PA14_35810 Phage Gp37/Gp68 family protein, Pseudomonas aeruginosa

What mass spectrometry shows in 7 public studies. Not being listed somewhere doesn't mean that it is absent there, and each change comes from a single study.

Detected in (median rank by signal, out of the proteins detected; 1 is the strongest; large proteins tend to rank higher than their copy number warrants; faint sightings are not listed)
* cultured cells	#1100 of 2600 (6 studies, 600 to 2100)

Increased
* nutrient-replete growth vs 48 h nitrogen starvation [Pseudomonas aeruginosa UCBPP-PA14 cells in MOPS minimal medium]: 2.3× (n=4)
* 6 h vs 1 h of growth [Pseudomonas aeruginosa PA14 liquid cultures]: 2.3× (n=4)
* 10 h vs 1 h of growth [Pseudomonas aeruginosa PA14 liquid cultures]: 2.6× (n=4)

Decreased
* 24 h carbon starvation (after nitrogen starvation) vs 48 h nitrogen starvation [Pseudomonas aeruginosa UCBPP-PA14 cells in MOPS minimal medium]: 2× (n=4)